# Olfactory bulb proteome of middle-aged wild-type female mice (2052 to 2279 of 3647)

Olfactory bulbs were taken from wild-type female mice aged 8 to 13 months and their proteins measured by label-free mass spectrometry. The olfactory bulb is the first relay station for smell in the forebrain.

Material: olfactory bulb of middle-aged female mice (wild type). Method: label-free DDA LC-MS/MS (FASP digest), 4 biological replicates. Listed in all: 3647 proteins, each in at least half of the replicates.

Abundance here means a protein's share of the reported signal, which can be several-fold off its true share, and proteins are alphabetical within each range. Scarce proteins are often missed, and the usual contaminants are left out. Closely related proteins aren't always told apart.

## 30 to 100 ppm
  ATP-binding cassette sub-family F member 2 (Abcf2)
  BRISC complex subunit Abraxas 2 (Abraxas2)
  Peroxisomal acyl-coenzyme A oxidase 1 (Acox1)
  ADP-ribosylhydrolase ARH3 (Adprs)
  Acidic leucine-rich nuclear phosphoprotein 32 family member B (Anp32b)
  Annexin A3 (Anxa3)
  Amyloid beta precursor like protein 1 (Aplp1)
  Rho GTPase-activating protein 23 (Arhgap23)
  Rho GTPase-activating protein 44 (Arhgap44)
  Rho GTPase-activating protein 5 (Arhgap5)
  Rho guanine nucleotide exchange factor 6 (Arhgef6)
  ADP-ribosylation factor-like protein 8A (Arl8a)
  cAMP-regulated phosphoprotein 19 (Arpp19)
  ATP synthase mitochondrial F1 complex assembly factor 1 (Atpaf1)
  Apoptosis regulator BAX (Bax)
  Pre-mRNA-splicing factor SPF27 (Bcas2)
  BCAS3 microtubule associated cell migration factor (Bcas3)
  Cell division cycle and apoptosis regulator protein 1 (Ccar1)
  Coiled-coil domain-containing protein 22 (Ccdc22)
  Coiled-coil domain-containing protein 93 (Ccdc93)
  CD81 antigen (Cd81)
  CD82 antigen (Cd82)
  Cdc42 effector protein 4 (Cdc42ep4)
  CDC42 small effector protein 2 (Cdc42se2)
  Cell death-inducing p53-target protein 1 (Cdip1)
  Cyclin-dependent kinase-like 5 (Cdkl5)
  Centrosomal protein of 41 kDa (Cep41)
  Anamorsin (Ciapin1)
  Creatine kinase M-type (Ckm)
  Clavesin-2 (Clvs2)
  Connector enhancer of kinase suppressor of ras 2 (Cnksr2)
  Contactin-associated protein 1 (Cntnap1)
  Contactin-associated protein-like 2 (Cntnap2)
  Coatomer subunit gamma-1 (Copg1)
  Coatomer subunit zeta-1 (Copz1)
  Cytoplasmic polyadenylation element-binding protein 3 (Cpeb3)
  Cullin-5 (Cul5)
  Cytoglobin (Cygb)
  Cytochrome P450 (Cyp2d22)
  DENN domain-containing protein 5B (Dennd5b)
  DIS3-like exonuclease 2 (Dis3l2)
  116 kDa U5 small nuclear ribonucleoprotein component (Eftud2)
  Eukaryotic translation initiation factor 2A (Eif2a)
  Eukaryotic translation initiation factor 4 gamma 3 (Eif4g3)
  Elongator complex protein 4 (Elp4)
  Persulfide dioxygenase ETHE1, mitochondrial (Ethe1)
  Soluble lamin-associated protein of 75 kDa (Fam169a)
  rRNA 2'-O-methyltransferase fibrillarin (Fbl)
  Fermitin family homolog 2 (Fermt2)
  Filamin-B (Flnb)
  Alpha-ketoglutarate-dependent dioxygenase FTO (Fto)
  Cyclin-G-associated kinase (Gak)
  ATPase GET3 (Get3)
  Glucocorticoid-induced transcript 1 protein (Glcci1)
  Mannose-1-phosphate guanylyltransferase catalytic subunit beta (Gmppb)
  Guanine nucleotide-binding protein G(I)/G(S)/G(O) subunit gamma-12 (Gng12)
  Alanine aminotransferase 2 (Gpt2)
  GTP-binding protein 1 (Gtpbp1)
  Huntingtin-associated protein 1 (Hap1)
  Insulin-degrading enzyme (Ide)
  Inosine-5'-monophosphate dehydrogenase 2 (Impdh2)
  Inter-alpha-trypsin inhibitor heavy chain H2 (Itih2)
  Kinesin light chain 4 (Klc4)
  Laminin subunit gamma-1 (Lamc1)
  La-related protein 4 (Larp4)
  Inner nuclear membrane protein Man1 (Lemd3)
  Leucine-rich repeat and calponin homology domain-containing protein 4 (Lrch4)
  Leucine zipper protein 1 (Luzp1)
  Lymphocyte antigen 6H (Ly6h)
  Microtubule-associated protein 6 (Map6)
  Myc-associated zinc finger protein (Maz)
  Large ribosomal subunit protein uL2m (Mrpl2)
  Large ribosomal subunit protein mL65 (Mrps30)
  Mitochondrial peptide methionine sulfoxide reductase (Msra)
  Myotrophin (Mtpn)
  Murinoglobulin-1 (Mug1)
  N-alpha-acetyltransferase 15, NatA auxiliary subunit (Naa15)
  E3 ubiquitin-protein ligase NEDD4 (Nedd4)
  Nitric oxide synthase 1 (Nos1)
  Nuclear protein localization protein 4 homolog (Nploc4)
  Neurexin-1 (Nrxn1)
  Nuclear pore complex protein Nup93 (Nup93)
  Inositol polyphosphate 5-phosphatase OCRL (Ocrl)
  Opalin (Opalin)
  Protein kinase C and casein kinase II substrate protein 3 (Pacsin3)
  Pantothenate kinase 2, mitochondrial (Pank2)
  Dual specificity calcium/calmodulin-dependent 3',5'-cyclic nucleotide phosphodiesterase 1B (Pde1b)
  Phosphodiesterase (Pde4b)
  Serine/threonine-protein phosphatase PGAM5, mitochondrial (Pgam5)
  PHD finger-like domain-containing protein 5A (Phf5a)
  Phytanoyl-CoA hydroxylase-interacting protein-like (Phyhipl)
  Type 1 phosphatidylinositol 4,5-bisphosphate 4-phosphatase (Pip4p1)
  Plexin-A1 (Plxna1)
  Peptidyl-prolyl cis-trans isomerase B (Ppib)
  Protein phosphatase 1 regulatory subunit 14B (Ppp1r14b)
  Serine/threonine-protein phosphatase 2A 55 kDa regulatory subunit B delta isoform (Ppp2r2d/Ppp2r2b)
  Serine/threonine-protein phosphatase 2A 56 kDa regulatory subunit alpha isoform (Ppp2r5a)
  Calcineurin subunit B type 1 (Ppp3r1)
  Serine/threonine-protein phosphatase 6 regulatory subunit 2 (Ppp6r2)
  Polyglutamine-binding protein 1 (Pqbp1)
  Peroxiredoxin-4 (Prdx4)
  Prolyl endopeptidase-like (Prepl)
  Phosphatidylinositol 3,4,5-trisphosphate-dependent Rac exchanger 1 protein (Prex1)
  Proline-rich transmembrane protein 3 (Prrt3)
  26S proteasome non-ATPase regulatory subunit 13 (Psmd13)
  Phosphatidylserine synthase 2 (Ptdss2)
  Peptidyl-tRNA hydrolase 2, mitochondrial (Ptrh2)
  Rab3 GTPase-activating protein non-catalytic subunit (Rab3gap2)
  Ras-related protein Rab-6A (Rab6a)
  RNA-binding protein Raly (Raly)
  Histone-binding protein RBBP7 (Rbbp7)
  Serine hydrolase RBBP9 (Rbbp9)
  RAB7A-interacting MON1-CCZ1 complex subunit 1 (Rimoc1)
  Protein rogdi homolog (Rogdi)
  Regulation of nuclear pre-mRNA domain-containing protein 1B (Rprd1b)
  NAD(P)H oxidoreductase RTN4IP1, mitochondrial (Rtn4ip1)
  Protein transport protein Sec16A (Sec16a)
  Protein transport protein Sec61 subunit gamma (Sec61g)
  Methanethiol oxidase (Selenbp1/Selenbp2)
  Splicing factor 3A subunit 2 (Sf3a2)
  Small glutamine-rich tetratricopeptide repeat-containing protein beta (Sgtb)
  Monocarboxylate transporter 1 (Slc16a1)
  Mitochondrial adenyl nucleotide antiporter SLC25A25 (Slc25a25)
  Proton-coupled zinc antiporter SLC30A9, mitochondrial (Slc30a9)
  Choline transporter-like protein 1 (Slc44a1)
  Electroneutral sodium bicarbonate exchanger 1 (Slc4a8)
  U2 small nuclear ribonucleoprotein B'' (Snrpb2)
  Beta-1-syntrophin (Sntb1)
  Sorting nexin-18 (Snx18)
  Spondin-1 (Spon1)
  Serine/threonine-protein kinase 32C (Stk32c)
  Syntaxin-binding protein 3 (Stxbp3)
  Synemin (Synm)
  Synergin gamma (Synrg)
  Tudor and KH domain-containing protein (Tdrkh)
  182 kDa tankyrase-1-binding protein (Tnks1bp1)
  Tensin-1 (Tns1)
  Tumor protein D52 (Tpd52)
  Heat shock protein 75 kDa, mitochondrial (Trap1)
  Ubiquilin-4 (Ubqln4)
  Uroporphyrinogen decarboxylase (Urod)
  Protein VAC14 homolog (Vac14)
  Spermatogenesis-defective protein 39 homolog (Vipas39)
  Actin nucleation-promoting factor WASL (Wasl)
  Serine/threonine-protein kinase WNK1 (Wnk1)
  ATPase WRNIP1 (Wrnip1)

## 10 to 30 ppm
  Adenylate cyclase type 8 (Adcy8)
  Adhesion G protein-coupled receptor B2 (Adgrb2)
  Acidic leucine-rich nuclear phosphoprotein 32 family member E (Anp32e)
  AP-1 complex subunit gamma-1 (Ap1g1)
  Astrotactin-1 (Astn1)
  Basal cell adhesion molecule (Bcam)
  Bromodomain PHD finger transcription factor (Bptf)
  Voltage-dependent L-type calcium channel subunit beta-3 (Cacnb3)
  Calcium/calmodulin-dependent protein kinase kinase 2 (Camkk2)
  Copper chaperone for superoxide dismutase (Ccs)
  Phosphatidate cytidylyltransferase 2 (Cds2)
  Craniofacial development protein 1 (Cfdp1)
  Citron Rho-interacting kinase (Cit)
  Protein canopy homolog 2 (Cnpy2)
  COP9 signalosome complex subunit 4 (Cops4)
  Alpha-crystallin B chain (Cryab)
  Cullin-4A (Cul4a)
  Cytochrome b5 (Cyb5a)
  Protein DDI1 homolog 2 (Ddi2)
  Enoyl-CoA delta isomerase 2 (Eci2/Eci3)
  EH domain-binding protein 1 (Ehbp1)
  ELAV-like protein 3 (Elavl3)
  ELKS/Rab6-interacting/CAST family member 1 (Erc1)
  Ferredoxin-2, mitochondrial (Fdx2)
  Peptidyl-prolyl cis-trans isomerase FKBP1B (Fkbp1b)
  GRB10-interacting GYF protein 1 (Gigyf1)
  Phospholipid hydroperoxide glutathione peroxidase GPX4 (Gpx4)
  Protein C10 (Grcc10)
  Glycogenin-1 (Gyg1)
  Heterogeneous nuclear ribonucleoprotein H3 (Hnrnph3)
  Hydroxysteroid dehydrogenase-like protein 2 (Hsdl2)
  Isoleucine--tRNA ligase, cytoplasmic (Iars1)
  Iron-sulfur cluster assembly factor IBA57, mitochondrial (Iba57)
  Inward rectifier potassium channel 4 (Kcnj4)
  LanC-like protein 2 (Lancl2)
  LBH domain containing 2 (Lbhd2)
  Leucine carboxyl methyltransferase 1 (Lcmt1)
  Alpha-2-macroglobulin receptor-associated protein (Lrpap1)
  Leucine-rich repeat-containing protein 4B (Lrrc4b)
  Latexin (Lxn)
  Membrane protein MLC1 (Mlc1)
  MAGUK p55 subfamily member 3 (Mpp3)
  Large ribosomal subunit protein uL11m (Mrpl11)
  Large ribosomal subunit protein mL45 (Mrpl45)
  Small ribosomal subunit protein uS2m (Mrps2)
  Small ribosomal subunit protein mS27 (Mrps27)
  Nuclear distribution protein nudE-like 1 (Ndel1)
  ADP-sugar pyrophosphatase (Nudt5)
  Deubiquitinase OTUD6B (Otud6b)
  Polyadenylate-binding protein 2 (Pabpn1)
  PALM2-AKAP2 fusion protein (Pakap)
  Protein disulfide-isomerase A6 (Pdia6)
  PILR alpha-associated neural protein (Pianp)
  Plexin-B2 (Plxnb2)
  Protein phosphatase 1 regulatory subunit 14C (Ppp1r14c)
  cAMP-dependent protein kinase type I-beta regulatory subunit (Prkar1b)
  U4/U6 small nuclear ribonucleoprotein Prp3 (Prpf3)
  Prosaposin (Psap)
  Proteasome subunit beta type-4 (Psmb4)
  Receptor-type tyrosine-protein phosphatase alpha (Ptpra)
  Ras-related protein Rab-39A (Rab39a)
  Rab GTPase-activating protein 1 (Rabgap1)
  RB1-inducible coiled-coil protein 1 (Rb1cc1)
  Large ribosomal subunit protein eL30 (Rpl30)
  Protein SEC13 homolog (Sec13)
  SEC23-interacting protein (Sec23ip)
  Serpin H1 (Serpinh1)
  Protein SET (Set)
  SH3 domain-containing kinase-binding protein 1 (Sh3kbp1)
  Long-chain fatty acid transport protein 4 (Slc27a4)
  SWI/SNF-related matrix-associated actin-dependent regulator of chromatin subfamily A member 5 (Smarca5)
  FACT complex subunit SSRP1 (Ssrp1)
  Transmembrane emp24 domain-containing protein 10 (Tmed10)
  Torsin-1A-interacting protein 1 (Tor1aip1)
  Tubulin gamma-2 chain (Tubg2/Tubg1)
  Ubiquitin-protein ligase E3A (Ube3a)
  Ubiquitin carboxyl-terminal hydrolase 19 (Usp19)
  von Willebrand factor A domain-containing protein 5A (Vwa5a)
  WD repeat and FYVE domain-containing protein 3 (Wdfy3)
  WAS/WASL-interacting protein family member 2 (Wipf2)
  Exportin-7 (Xpo7)
  Y-box-binding protein 1 (Ybx1)